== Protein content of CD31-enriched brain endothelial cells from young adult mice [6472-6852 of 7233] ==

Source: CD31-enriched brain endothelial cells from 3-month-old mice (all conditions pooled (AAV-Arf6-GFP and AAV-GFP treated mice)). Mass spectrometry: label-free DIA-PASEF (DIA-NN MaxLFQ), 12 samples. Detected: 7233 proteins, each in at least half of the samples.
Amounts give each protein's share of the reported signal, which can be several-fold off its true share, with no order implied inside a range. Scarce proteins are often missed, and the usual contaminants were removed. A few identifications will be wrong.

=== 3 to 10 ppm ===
* 2700097O09Rik
* Abcc10
* Abhd17b
* Abhd5
* Abitram
* Actr5
* Adgra2
* Adgrl3
* Afap1
* Agrn
* Aldh1a2
* Alg8
* Als2cl
* Angptl2
* Ankrd29
* Ankrd45
* Ap4m1
* Ap5m1
* Ap5z1
* Arap2
* Arhgap44
* Arid4b
* Arl13b
* Armcx2
* Armcx3
* Arnt
* Atf2/Atf7
* Atg4a
* Atm
* Azi2
* Bag4
* Banp
* Bltp3b
* Bms1
* Bok
* Brat1
* Brd1
* Brd2
* Brsk2
* Bsn
* Ca1
* Cables1
* Carnmt1
* Casp2
* Cbln4
* Ccdc28b
* Ccnk
* Cd36
* Cdadc1
* Cdan1
* Cdc37l1
* Cdr2
* Cdyl
* Cdyl2
* Celsr2
* Cetn4
* Cfap57
* Cfap70
* Chrac1
* Chst14
* Ciz1
* Clip3
* Clk3
* Cln5
* Clock
* Clp1
* Cntn2
* Csf1r
* Csgalnact1
* Csnk1g1/Csnk1g2/Csnk1g3
* Csnk1g3
* Ctsg
* Cuedc1
* Cul9
* Cwc15
* Cyp4f13
* Cyp4f14
* Cyp4f3/Cyp4f14
* Dach1
* Dagla
* Ddx56
* Degs2
* Dgcr8
* Dgkd
* Dgkh
* Dhx33
* Diaph3
* Dipk1b
* Dmwd
* Dnaaf2
* Dnah10
* Dnajb5
* Dnajc28
* Dpy19l3
* Dstyk
* Dync2i1
* Ehmt2
* Eif2ak4
* Eif4e3
* Elf2
* Epg5
* Ercc2
* Esrra
* Ess2
* Evi5
* Evl
* Ext2
* Fa2h
* Fabp4
* Fam107a
* Fam151b
* Fam8a1
* Fbxo44
* Fbxw11
* Fcrls
* Fgb
* Fkbp14
* Foxf1
* Galnt17
* Galnt4
* Gc
* Gcc1
* Gch1
* Gemin4
* Gigyf1
* Gimap9
* Gjc2
* Gmfg
* Gpat3
* Gpatch8
* Gpr158
* Gprasp2
* Gprin1
* Gramd1a
* Grin1
* Grm2
* Gtf2h4
* Hace1
* Haus5
* Hdac4
* Hdac5
* Hdac8
* Helz2
* Hemk2
* Herc1
* Herc2
* Hexim1
* Hic1
* Hpca
* Hps5
* Igsf3
* Il34
* Irak3
* Irf6
* Itgal
* Jmjd7
* Kansl3
* Katnip
* Kbtbd4
* Kcnip4
* Kdm1b
* Kif16b
* Klhdc9
* Kng1
* Lca5
* Ldlr
* Leng8
* Lnx2
* Lrp6
* Lrrc41
* Lrrc71
* Lrrc8d
* LRWD1
* Lyrm2
* Lysmd2
* Maco1
* Map3k3
* Map3k7
* Mast3
* Mb21d2
* Mbd1
* Mblac1
* Mcm2
* Mcm5
* Med15
* Med17
* Med4
* Meig1
* Mettl15
* Mfsd1
* Mgmt
* Mib2
* Micall1
* Micall2
* Mief1
* Mmgt2
* Mon1a
* Mon1b
* Morf4l2
* Mpg
* Mrps18a
* Mtmr14
* Mvd
* Myct1
* Myorg
* Mzt2
* Nat8l
* Ncf2
* Nckap1l
* Ncoa7
* Ncs1
* Ndst1
* Nedd1
* Nfatc2
* Nfkbib
* Nhsl1
* Nhsl3
* Nmnat1
* Noc3l
* Notch3
* Nprl3
* Nptxr
* Nr2c2
* Nrde2
* Nrp1
* Nsd3
* Nwd1
* Oasl2
* Odf2
* Orc3
* Osbpl3
* Osbpl6
* Otub2
* P3h1
* Paqr8
* Paqr9
* Parp10
* Paxip1
* Pbx1
* Pclo
* Pdcd2
* Pde8b
* Pex10
* Pex6
* Phf14
* Phip
* Pip5k1b
* Pold3
* Polr3a
* Pop1
* Ppip5k1
* Ppp1r14b
* Ppp3cc
* Ppp4r3b
* Prkd1/Prkd2
* Prkdc
* Prtn3
* Psd3
* Psmf1
* Psmg3
* Ptp4a3
* Pum3
* Q8BGC1 (UPF0489 protein C5orf22 homolog)
* Q8K039 (Uncharacterized protein KIAA1143 homolog)
* Q9CWU4 (UPF0690 protein C1orf52 homolog)
* Rab3b
* Raf1
* Ranbp6
* Rapgef6
* Raph1
* Rassf2
* Rassf8
* Rbm15b
* Rbm19
* Rchy1
* Reep1
* Rftn1
* Rfx5
* Rhbdd1
* Rhpn1
* Rims1
* Rin1
* Rpf2
* Rrp7a
* Rrp8
* Rspry1
* Rtkn
* Rxrb
* Ryr1
* S1pr3
* Sarm1
* Scaf1
* Scg3
* Serpina1b/Serpina1d/Serpina1e
* Serpini1
* Sestd1
* Setd1b
* Sgsh
* Sgsm1
* Sh2d3c
* Sh3rf1
* Siae
* Sirt7
* Slc16a11
* Slc25a29
* Slc30a7
* Slc4a3
* Slc6a8
* Slc8a1
* Slc8b1
* Smarcad1
* Smc5
* Smcr8
* Smg6
* Smg8
* Snx33
* Spag1
* Spag16
* Spats2l
* Stard4
* Steep1
* Stk11
* Stk11ip
* Stk4
* Stx17
* Supt20h
* Swi5
* SWISS-PROT:O76011
* SWISS-PROT:P13646-1
* SWISS-PROT:Q9C075
* Szt2
* Taf12
* Taf2
* Taf8
* Tbc1d32
* Tbck
* Tcaf1
* Tlr2
* Tmem108
* Tmem129
* Tmem131
* Tmem161b
* Tmem242
* Tnfaip8l2
* Tpgs1
* Traf7
* Trappc14
* Trip4
* Trpm3
* Trpm7
* Tsga10
* Tspan15
* Tsr1
* Tssc4
* Ttc33
* Ttc34
* Tti1
* Tyro3
* Usf1
* Usp11
* Usp12
* Usp16
* Utp4
* Vezt
* Vps54
* Vsig10
* Wdr12
* Wdr70
* Wdr75
* Wipi1
* Wnk2
* Xiap
* Xrcc4
* Yeats4
* Yif1a
* Ythdf2
* Zfp91
* Zhx3
* Znf318
* Znf428
* Zscan26